== Small extracellular vesicle proteins from cerebrospinal fluid of children with medulloblastoma ==

Cerebrospinal fluid from pediatric medulloblastoma patients, taken by lumbar puncture, at surgery or from a ventricular drain, was concentrated by ultrafiltration and fractionated by size exclusion chromatography to enrich small extracellular vesicles. Medulloblastoma is the most common malignant brain tumour of childhood and arises in the cerebellum; vesicles in the fluid around the brain are studied as a possible way to monitor it without surgery.

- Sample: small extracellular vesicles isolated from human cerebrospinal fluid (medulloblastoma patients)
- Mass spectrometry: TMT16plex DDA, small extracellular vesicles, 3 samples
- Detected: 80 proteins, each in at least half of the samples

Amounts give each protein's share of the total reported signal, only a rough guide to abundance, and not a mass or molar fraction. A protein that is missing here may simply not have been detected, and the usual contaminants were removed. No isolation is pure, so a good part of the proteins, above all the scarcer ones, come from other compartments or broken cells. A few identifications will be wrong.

1. ALB Albumin [P02768]: 52%, annotated in: secreted
2. CP Ceruloplasmin [E9PFZ2]: 2.8%
3. B4E1Z4 Complement C2: 2.4%
4. IGHG1 Ig gamma-1 chain C region [A0A087WV47]: 1.7%
5. FN1 Fibronectin [P02751]: 1.6%, annotated in: secreted and extracellular space
6. SERPINA3 Alpha-1-antichymotrypsin [P01011]: 1.6%, annotated in: secreted
7. CHL1 Neural cell adhesion molecule L1-like protein [O00533]: 1%, annotated in: cell membrane and secreted
8. SERPING1 Plasma protease C1 inhibitor [E9PGN7]: 1%
9. KNG1 Kininogen-1 [P01042]: 0.82%, annotated in: secreted and extracellular space
10. HP Haptoglobin [P00738]: 0.82%, annotated in: secreted
11. CFH Complement factor H [P08603]: 0.79%, annotated in: secreted
12. NRCAM Neuronal cell adhesion molecule [A0A087X2B3]: 0.77%
13. IGHG4 Ig gamma-4 chain C region [A0A0G2JPD4]: 0.76%
14. C5 Complement C5 [P01031]: 0.69%, annotated in: secreted and target cell membrane
15. AFM Afamin [P43652]: 0.55%, annotated in: secreted
16. FCGBP IgGFc-binding protein [A0A087WXI2]: 0.53%
17. IGHG3 Ig gamma-3 chain C region [A0A087WVW2]: 0.5%
18. HRG Histidine-rich glycoprotein [P04196]: 0.45%, annotated in: secreted
19. PTGDS Prostaglandin-H2 D-isomerase [P41222]: 0.42%, annotated in: rough endoplasmic reticulum and nucleus
20. SPARCL1 SPARC-like protein 1 [Q14515]: 0.41%, annotated in: secreted and extracellular space
21. SERPIND1 Heparin cofactor 2 [P05546]: 0.4%
22. NCAM1 Neural cell adhesion molecule 1 [A0A087WWD4]: 0.36%
23. FBLN1 Fibulin-1 [P23142]: 0.35%, annotated in: secreted and extracellular space
24. C1R Complement C1r subcomponent [B4DPQ0]: 0.34%
25. C1S Complement C1s subcomponent [A0A087X232]: 0.33%
26. TUBA4A Tubulin alpha-4A chain [P68366]: 0.32%, annotated in: cytoplasm and cytoskeleton
27. LSAMP Limbic system-associated membrane protein [F5H5G1]: 0.3%
28. IGKC Ig kappa chain C region [A0A087WZW8]: 0.3%
29. TTR Transthyretin [A0A087WT59]: 0.29%
30. IGLC3 Immunoglobulin lambda constant 3 [P0DOY3]: 0.29%, annotated in: secreted and cell membrane
31. TGOLN2 Trans-Golgi network integral membrane protein 2 [O43493]: 0.28%, annotated in: cell membrane and Golgi
32. EFEMP1 EGF-containing fibulin-like extracellular matrix protein 1 [A0A0U1RQV3]: 0.27%
33. OPCML Opioid-binding protein/cell adhesion molecule [Q14982]: 0.26%, annotated in: cell membrane
34. GNB4 Guanine nucleotide-binding protein subunit beta-4 [Q9HAV0]: 0.25%
35. IGHG2 Ig gamma-2 chain C region [A0A0G2JN06]: 0.25%
36. ATRN Attractin [O75882]: 0.24%, annotated in: cell membrane and secreted
37. SIRPA Tyrosine-protein phosphatase non-receptor type substrate 1 [P78324]: 0.23%, annotated in: membrane
38. IGLL5 Immunoglobulin lambda-like polypeptide 5 [A0A0B4J231]: 0.22%
39. DKK3 Dickkopf-related protein 3 [E9PKW6]: 0.21%
40. PI16 Peptidase inhibitor 16 [Q6UXB8]: 0.21%, annotated in: secreted
41. IGHA1 Immunoglobulin heavy constant alpha 1 [P01876]: 0.17%, annotated in: secreted and cell membrane
42. CNDP1 Beta-Ala-His dipeptidase [J3KRP0]: 0.16%
43. CNTN1 Contactin-1 [Q12860]: 0.16%, annotated in: cell membrane
44. CALR Calreticulin [K7EJB9]: 0.15%
45. NELL2 Protein kinase C-binding protein NELL2 [F8VVB6]: 0.15%
46. KLKB1 Plasma kallikrein [H0YAC1]: 0.15%
47. A1BG Alpha-1B-glycoprotein [M0R009]: 0.14%
48. CPN2 Carboxypeptidase N subunit 2 [P22792]: 0.13%, annotated in: secreted
49. IGHV3-72 Immunoglobulin heavy variable 3-72 [A0A0B4J1Y9]: 0.12%, annotated in: secreted and cell membrane
50. SERPINA7 Thyroxine-binding globulin [P05543]: 0.12%, annotated in: secreted
51. ANXA6 Annexin A6 [P08133]: 0.12%, annotated in: cytoplasm and melanosome
52. IGHV1-2 Immunoglobulin heavy variable 1-2 [P23083]: 0.12%, annotated in: secreted and cell membrane
53. C6 Complement component C6 [P13671]: 0.11%, annotated in: secreted and target cell membrane
54. IGLV3-21 Immunoglobulin lambda variable 3-21 [P80748]: 0.1%, annotated in: secreted and cell membrane
55. APOD Apolipoprotein D [C9JF17]: 0.1%
56. C4A Complement C4-A [A0A0G2JPR0]: 0.096%
57. C8B Complement component C8 beta chain [F5GY80]: 0.093%
58. NRXN3 Neurexin-3-beta [A0A0A0MR89]: 0.089%
59. SELENOP Selenoprotein P [P49908]: 0.085%, annotated in: secreted
60. IGHV3-49 Protein IGHV3-49 [A0A087WU91]: 0.078%
61. LDHB L-lactate dehydrogenase [A8MW50]: 0.072%
62. SLC3A2 4F2 cell-surface antigen heavy chain [F5GZS6]: 0.07%
63. IGHV5-51 Immunoglobulin heavy variable 5-51 [A0A0C4DH38]: 0.067%, annotated in: secreted and cell membrane
64. YWHAE 14-3-3 protein epsilon [P62258]: 0.065%, annotated in: nucleus and cytoplasm
65. SAA2-SAA4 Protein SAA2-SAA4 [A0A096LPE2]: 0.063%
66. C1QB Complement C1q subcomponent subunit B [A0A0A0MSV6]: 0.06%
67. F13A1 Coagulation factor XIII A chain [P00488]: 0.057%, annotated in: cytoplasm and secreted
68. VCAM1 Vascular cell adhesion protein 1 [P19320]: 0.056%, annotated in: cell membrane and secreted
69. APCS Serum amyloid P-component [P02743]: 0.054%, annotated in: secreted
70. MBL2 Mannose-binding protein C [P11226]: 0.05%, annotated in: secreted
71. IGLV2-23 Immunoglobulin lambda variable 2-23 [P01705]: 0.05%, annotated in: secreted and cell membrane
72. IGKV1-5 Immunoglobulin kappa variable 1-5 [P01602]: 0.046%, annotated in: secreted and cell membrane
73. NID2 Nidogen-2 [A0A087WZP6]: 0.042%
74. BASP1 Brain acid soluble protein 1 [P80723]: 0.041%, annotated in: cell membrane and cell projection
75. CFHR1 Complement factor H-related protein 1 [B1AKG0]: 0.041%
76. TCP1 T-complex protein 1 subunit alpha [E7EQR6]: 0.037%
77. ACTN4 Alpha-actinin-4 [O43707]: 0.036%, annotated in: nucleus and cytoplasm
78. FASN Fatty acid synthase [A0A0U1RQF0]: 0.029%
79. MASP1 Mannan-binding lectin serine protease 1 [P48740]: 0.028%, annotated in: secreted
80. THBS3 Thrombospondin-3 [F5H4Z8]: 0.023%

Albumin dominates, a sign that soluble fluid proteins co-isolate with the vesicles. Typical brain-derived CSF proteins such as prostaglandin D synthase and transthyretin appear alongside neural adhesion molecules (CHL1, NRCAM, NCAM1, LSAMP, OPCML, contactin-1), which point to a nervous-system origin for part of the material.